Title: SM 14:1;O3

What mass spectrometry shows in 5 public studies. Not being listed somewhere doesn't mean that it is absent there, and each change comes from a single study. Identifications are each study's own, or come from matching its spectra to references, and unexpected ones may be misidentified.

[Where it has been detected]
• blood serum (Homo sapiens) | 1 study
• blood plasma (Homo sapiens) | 1 study
• liver (Mus musculus) | 1 study
• blood plasma (Rattus norvegicus) | 1 study
• blood serum (Rattus norvegicus) | 1 study

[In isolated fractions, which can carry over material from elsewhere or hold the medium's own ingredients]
• endometrial mesenchymal stem cells, culture medium (Homo sapiens) | 1 study